PC 40:6

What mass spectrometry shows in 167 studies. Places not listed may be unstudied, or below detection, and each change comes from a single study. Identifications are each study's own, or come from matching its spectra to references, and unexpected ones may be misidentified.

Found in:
blood plasma (Homo sapiens)  24 studies
liver (Mus musculus)  17 studies
blood serum (Homo sapiens)  12 studies
blood plasma (Mus musculus)  9 studies
blood serum (Mus musculus)  6 studies
blood plasma (Rattus norvegicus)  6 studies
brain (Mus musculus)  4 studies
skeletal muscle (Mus musculus)  4 studies
kidney (Mus musculus)  3 studies
cecal contents (Mus musculus)  3 studies
retina (Mus musculus)  3 studies
sciatic nerve (Mus musculus)  3 studies
blood serum (Rattus norvegicus)  3 studies
liver (Rattus norvegicus)  3 studies
breast cancer cell lines (Homo sapiens)  2 studies
kidney cancer cell lines (Homo sapiens)  2 studies
liver cancer cell lines (Homo sapiens)  2 studies
prostate cancer cell lines (Homo sapiens)  2 studies
stomach cancer cell lines (Homo sapiens)  2 studies
thyroid cancer cells (Homo sapiens)  2 studies
urinary tract cancer cells (Homo sapiens)  2 studies
HEK293 cells (Homo sapiens)  2 studies
subcutaneous adipose tissue (Homo sapiens)  2 studies
Huh-7 Lok cells (Homo sapiens)  2 studies
liver (Homo sapiens)  2 studies
MIA PaCa-2 cells (Homo sapiens)  2 studies
C2C12 cells (Mus musculus)  2 studies
peritoneal macrophages (Mus musculus)  2 studies
bone marrow-derived macrophages (Mus musculus)  2 studies
cerebral cortex (Mus musculus)  2 studies
lung airways (Mus musculus)  2 studies
heart (Mus musculus)  2 studies
lung (Mus musculus)  2 studies
cultured cells (Trypanosoma brucei brucei)  2 studies
eggs (Aedes albopictus)  1 study
blood plasma (Bos taurus)  1 study
uterine flush (Bos taurus)  1 study
follicular fluid (Bos taurus)  1 study
blood serum (Bos taurus)  1 study
duodenum (Canis lupus familiaris)  1 study
ileum (Canis lupus familiaris)  1 study
colon (Canis lupus familiaris)  1 study
rectum (Canis lupus familiaris)  1 study
blood plasma (Canis lupus familiaris)  1 study
skeletal muscle (Danio rerio)  1 study
larva (Danio rerio)  1 study
autonomic ganglia cancer cell lines (Homo sapiens)  1 study
biliary tract cancer cell lines (Homo sapiens)  1 study
bone cancer cell lines (Homo sapiens)  1 study
central nervous system cancer cell lines (Homo sapiens)  1 study
endometrium cancer cell lines (Homo sapiens)  1 study
haematopoietic and lymphoid cancer cell lines (Homo sapiens)  1 study
large intestine cancer cell lines (Homo sapiens)  1 study
lung cancer cell lines (Homo sapiens)  1 study
esophagus cancer cell lines (Homo sapiens)  1 study
ovary cancer cell lines (Homo sapiens)  1 study
pancreas cancer cell lines (Homo sapiens)  1 study
pleura cancer cell lines (Homo sapiens)  1 study
salivary gland cancer cell lines (Homo sapiens)  1 study
skin cancer cell lines (Homo sapiens)  1 study
soft tissue cancer cell lines (Homo sapiens)  1 study
upper aerodigestive tract cancer cell lines (Homo sapiens)  1 study
MDA-MB-468 cells (Homo sapiens)  1 study
visceral adipose tissue (Homo sapiens)  1 study
SKOV3IP1 cells (Homo sapiens)  1 study
urine (Homo sapiens)  1 study
bronchoalveolar lavage fluid (Homo sapiens)  1 study
Huh7 cells (Homo sapiens)  1 study
vitreous humor (Homo sapiens)  1 study
pancreatic cyst fluid (Homo sapiens)  1 study
skeletal muscle (Homo sapiens)  1 study
muscle (Homo sapiens)  1 study
AML cell lines (Homo sapiens)  1 study
B-cell ALL cell lines (Homo sapiens)  1 study
B-cell lymphoma cell lines (Homo sapiens)  1 study
CML cell lines (Homo sapiens)  1 study
Ewing sarcoma cell lines (Homo sapiens)  1 study
T-cell ALL cell lines (Homo sapiens)  1 study
T-cell lymphoma cell lines (Homo sapiens)  1 study
bile duct cancer cell lines (Homo sapiens)  1 study
chondrosarcoma cell lines (Homo sapiens)  1 study
colorectal cancer cell lines (Homo sapiens)  1 study
endometrial cancer cell lines (Homo sapiens)  1 study
esophageal cancer cell lines (Homo sapiens)  1 study
glioma cells (Homo sapiens)  1 study
other leukemia cell lines (Homo sapiens)  1 study
NSCLC cell lines (Homo sapiens)  1 study
small cell lung cancer cells (Homo sapiens)  1 study
Burkitt lymphoma cell lines (Homo sapiens)  1 study
diffuse large B-cell lymphoma cell lines (Homo sapiens)  1 study
Hodgkin lymphoma cell lines (Homo sapiens)  1 study
medulloblastoma cell lines (Homo sapiens)  1 study
melanoma cell lines (Homo sapiens)  1 study
mesothelioma cell lines (Homo sapiens)  1 study
multiple myeloma cells (Homo sapiens)  1 study
neuroblastoma cell lines (Homo sapiens)  1 study
osteosarcoma cell lines (Homo sapiens)  1 study
ovarian cancer cell lines (Homo sapiens)  1 study
pancreatic cancer cell lines (Homo sapiens)  1 study
soft tissue sarcoma cells (Homo sapiens)  1 study
upper aerodigestive cancer cells (Homo sapiens)  1 study
K562 cells (Homo sapiens)  1 study
iPSC-derived cardiomyocytes (Homo sapiens)  1 study
BT-549 cells (Homo sapiens)  1 study
CD4+ T cells (Homo sapiens)  1 study
breast milk (Homo sapiens)  1 study
cerebrospinal fluid (Homo sapiens)  1 study
jejunum lumen (Homo sapiens)  1 study
melanoma xenograft tumor (Homo sapiens with Mus musculus)  1 study
esophagus (Homo sapiens)  1 study
prostate (Homo sapiens)  1 study
22Rv1 cells (Homo sapiens)  1 study
induced pluripotent stem cells (Homo sapiens)  1 study
pluripotent stem cells (Homo sapiens)  1 study
definitive endoderm (Homo sapiens)  1 study
anterior foregut endoderm (Homo sapiens)  1 study
lung progenitor cells (Homo sapiens)  1 study
hepatocytes (Homo sapiens)  1 study
HCT116 cells (Homo sapiens)  1 study
umbilical cord blood plasma (Homo sapiens)  1 study
cord blood plasma (Homo sapiens)  1 study
HOG cells (Homo sapiens)  1 study
brain organoids (Homo sapiens)  1 study
HepG2 cells (Homo sapiens)  1 study
prostate cell lines (Homo sapiens)  1 study
adipose stem cells (Homo sapiens)  1 study
HEK293T cells (Homo sapiens)  1 study
neutrophils (Homo sapiens)  1 study
thyroid (Homo sapiens)  1 study
A375 cells (Homo sapiens)  1 study
hippocampus (Homo sapiens)  1 study
U2OS cells (Homo sapiens)  1 study
feces (Homo sapiens)  1 study
PANC-1 cells (Homo sapiens)  1 study
frontal cortex (Homo sapiens)  1 study
blood (Homo sapiens)  1 study
foreskin fibroblasts (Homo sapiens)  1 study
foreskin fibroblasts (Homo sapiens with Human betaherpesvirus 5)  1 study
microglia (Homo sapiens)  1 study
juvenile whole animal (Metacarcinus magister)  1 study
whole animal (Metacarcinus magister)  1 study
adrenal gland (Mus musculus)  1 study
ear skin (Mus musculus)  1 study
eye (Mus musculus)  1 study
small intestine (Mus musculus)  1 study
testis (Mus musculus)  1 study
white adipose tissue (Mus musculus)  1 study
intestine (Mus musculus)  1 study
proximal small intestine (Mus musculus)  1 study
distal small intestine (Mus musculus)  1 study
gastric antrum (Mus musculus)  1 study
gastric corpus (Mus musculus)  1 study
dorsal root ganglion (Mus musculus)  1 study
epididymal adipose tissue (Mus musculus)  1 study
RAW264.7 cells (Mus musculus)  1 study
entorhinal cortex (Mus musculus)  1 study
primary visual cortex (Mus musculus)  1 study
cortical neurons (Mus musculus)  1 study
CH12 cells (Mus musculus)  1 study
blood serum (Mus musculus with Toxoplasma gondii)  1 study
lung (Mus musculus with Mycobacterium tuberculosis)  1 study
spinal cord (Mus musculus)  1 study
mPDAC1 cells (Mus musculus)  1 study
pancreatic tumor cancer cells (Mus musculus)  1 study
pancreatic cancer cells (Mus musculus)  1 study
feces (Mus musculus)  1 study
CD4+ T cells (Mus musculus)  1 study
portal vein plasma (Mus musculus)  1 study
microglia (Mus musculus)  1 study
CD8+ T cells (Mus musculus)  1 study
cortex (Mus musculus)  1 study
leaf (Ocimum basilicum)  1 study
blood serum (Oncorhynchus mykiss)  1 study
supraspinatus muscle (Rattus norvegicus)  1 study
distal colon (Rattus norvegicus)  1 study
colon (Rattus norvegicus)  1 study
intestinal neoplasm (Rattus norvegicus)  1 study
hippocampus (Rattus norvegicus)  1 study
gastrocnemius muscle (Rattus norvegicus)  1 study
heart (Rattus norvegicus)  1 study
kidney (Rattus norvegicus)  1 study
lung (Rattus norvegicus)  1 study
brown adipose tissue (Rattus norvegicus)  1 study
white adipose tissue (Rattus norvegicus)  1 study
adult female worms (Schistosoma mansoni)  1 study

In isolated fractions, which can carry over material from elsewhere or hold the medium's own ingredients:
endometrial mesenchymal stem cells, culture medium (Homo sapiens)  1 study
blood plasma, HDL (Homo sapiens)  1 study
frontal cortex, extracellular vesicles (Homo sapiens)  1 study
gastric antrum, isolated glands (Mus musculus)  1 study
gastric corpus, isolated glands (Mus musculus)  1 study
RAW264.7 cells, dense microsomes (Mus musculus)  1 study
RAW264.7 cells, mitochondria (Mus musculus)  1 study
RAW264.7 cells, nucleus (Mus musculus)  1 study
RAW264.7 cells, plasma membrane (Mus musculus)  1 study
culture medium (Mus musculus)  1 study
skeletal muscle, mitochondria (Mus musculus)  1 study
gastrocnemius muscle, mitochondria (Rattus norvegicus)  1 study

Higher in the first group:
high-fat diet vs control diet, at 16 weeks — blood plasma of male C57BL/6 mice — 1.7x (n=10)
long-chain triglyceride ketogenic diet vs control diet — plasma of mice bearing A375 human melanoma xenografts — 1.6x (n=11)
LCT-MCT ketogenic diet vs control diet — plasma of mice bearing A375 human melanoma xenografts — 1.7x (n=10)
long-chain triglyceride ketogenic diet vs control diet — plasma of mice bearing WM3311 human melanoma xenografts — 2.3x (n=10)
LCT-MCT ketogenic diet vs control diet — plasma of mice bearing WM3311 human melanoma xenografts — 2.2x (n=10); this study has 2 more such comparisons
Toxoplasma gondii infection (7 weeks) vs uninfected — serum of adult male C57BL/6 mice — 1.8x (n=8)
Toxoplasma gondii infection (9 weeks) vs uninfected — serum of adult male C57BL/6 mice — 1.5x (n=8)
fasted vs fed in TgL mice after tamoxifen — serum of adult mice — 1.9x (n=4)
whole-body Gclc knockout vs wild type, both tamoxifen-treated — serum of adult mice — 1.8x (n=4)
Fads2 knockout vs wild type — brain of 8-10 week old male C57BL/6J mice — 1.7x (n=3)
DHA vs vehicle control — C2C12 myoblast cells cultured in high-glucose DMEM with 10% fetal calf serum, bulk lipid extracts — 7.3x (n=3)
DHA vs vehicle control — C2C12 myoblast cells cultured in high-glucose DMEM with 10% fetal calf serum, pools of 50 FACS-sorted cells — 9.2x (n=3)
high-fat diet (placebo water) vs chow diet — cecal contents of 129S6/SvEvTac mice — 3.9x (n=4)
fish oil vs control — colon of rats — 2.6x (n=3)
fish oil vs no fish oil, both with AOM — colon of rats — 1.6x (n=3)
fish oil vs no fish oil, without tumor — distal colon of rats — 2.9x (n=3)
esophageal adenocarcinoma vs healthy normal esophagus — esophageal biopsy tissue from patients — 2.1x (n=10)
outer layer of 3D spheroid vs 2D monolayer — human HCT 116 colon carcinoma cells — 2.7x (n=4)
DHA vs vehicle control — human HepG2 cells cultured in high-glucose DMEM with 10% fetal calf serum, bulk lipid extracts — 1.6x (n=3)
high-fat diet for offspring vs control diet, mothers on control diet — liver of adult male C57BL/6 mice — 1.7x (n=5)
high cholesterol/high fat diet vs normal diet, both Ldlr knockout — thioglycollate-elicited peritoneal macrophages of male mice — 1.6x (n=9)
db/db diabetic vs db/m control — retina of mice — 1.5x (n=10)

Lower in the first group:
cirrhosis vs normal liver histology — blood plasma from adult patients undergoing surgery — 2x (n=20)
tetracosactide (25 weeks) vs before treatment — blood plasma of fasted adult Beagle dogs in the tetracosactide study — 2.1x (n=6)
72 h after total body irradiation vs before irradiation — blood plasma of patients receiving hematopoietic stem cell transplantation — 1.5x (n=36)
trans vs cis unsaturated high-fat diet — blood plasma of Ldlr-/- mice fed a high-fat diet enriched in trans unsaturated fatty acids vs blood plasma of Ldlr-/- mice fed a high-fat diet enriched in cis unsaturated fatty acids — 1.6x (n=10)
pancreatic cancer vs healthy — human blood plasma — 1.7x (n=104)
Th17 conditions vs no added cytokines, wild type — in vitro differentiated CD4+ T cells from wild-type C57BL/6 mice — 1.8x (n=3)
infarct region 3 days after ischemia/reperfusion vs sham control — left ventricle heart tissue of mice — 2.6x (n=6)
border region 3 days after ischemia/reperfusion vs sham control — left ventricle heart tissue of mice — 2.2x (n=6)
CHCHD10 S55L mutant vs wild type, both on control diet — heart of 75-day-old mice — 1.8x (n=8)
fatty acid-enriched medium vs untreated — cultured primary human hepatocytes — 2x (n=4)
1000 nM methotrexate (24 h) vs vehicle — human K562 cells — 2.4x (n=10)
30 days after rotator cuff tear vs before tear — left supraspinatus muscle of rats — 2.8x (n=5)
60 days after rotator cuff tear vs before tear — left supraspinatus muscle of rats — 1.6x (n=5)
Fads2 knockout vs wild type — testis of 8-10 week old male C57BL/6J mice — 3.4x (n=3)
dimerizer (24 h) vs untreated — human U2OS osteosarcoma cells expressing Dmr-PERK — 1.5x (n=3)
minimal change disease vs healthy — human urine — 2.9x (n=10)

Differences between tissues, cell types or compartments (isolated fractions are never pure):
bone marrow-derived macrophages vs resident peritoneal macrophages — Mus musculus — 2.7x lower (n=6)